# Pseudomonas aeruginosa Immune protein Tsi4 (tsi4)

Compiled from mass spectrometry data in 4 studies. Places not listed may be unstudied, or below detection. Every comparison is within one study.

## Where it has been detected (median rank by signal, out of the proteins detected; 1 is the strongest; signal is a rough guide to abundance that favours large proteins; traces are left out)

  cultured cells	rank 1700 of 3300 (3 studies, 1500 to 2500)
  cultured cells (Pseudomonas aeruginosa with Pseudomonas phage phiKZ)	rank 1800 of 3300 (1 study)

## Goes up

  carbenicillin (4 h) vs untreated 4 h control [Pseudomonas aeruginosa clinical isolate LESB58 grown in cation-adjusted Mueller-Hinton broth]: 5.2-fold (n=4)

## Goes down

  10 µM D3 vs DMSO [Pseudomonas aeruginosa PAO1 cells]: 3-fold (n=4)